# Arabidopsis thaliana RPS25D Small ribosomal subunit protein eS25x [Q8GYL5]

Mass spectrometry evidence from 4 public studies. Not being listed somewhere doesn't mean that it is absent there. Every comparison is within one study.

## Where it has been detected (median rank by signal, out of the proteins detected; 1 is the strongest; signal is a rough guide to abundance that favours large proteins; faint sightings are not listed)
seed: no. 580 of 4600 (2 studies, 250 to 910)

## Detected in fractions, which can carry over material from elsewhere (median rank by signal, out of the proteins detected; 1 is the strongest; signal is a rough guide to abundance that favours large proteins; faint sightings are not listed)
root, plasma membrane: no. 71 of 4800 (1 study)

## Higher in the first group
48 h vs 26 h after imbibition — seeds of Arabidopsis thaliana Col-0 — 6.8-fold (n=3)

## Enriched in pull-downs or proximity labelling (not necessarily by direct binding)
TurboID-ROP6 pull-down vs TurboID-YFP alone, both mock-treated — streptavidin pull-downs from 7-day-old Arabidopsis thaliana seedlings expressing TurboID-Venus-ROP6 vs streptavidin pull-downs from 7-day-old Arabidopsis thaliana seedlings expressing TurboID-YFP — quantified only in ROP6 mock (n=3)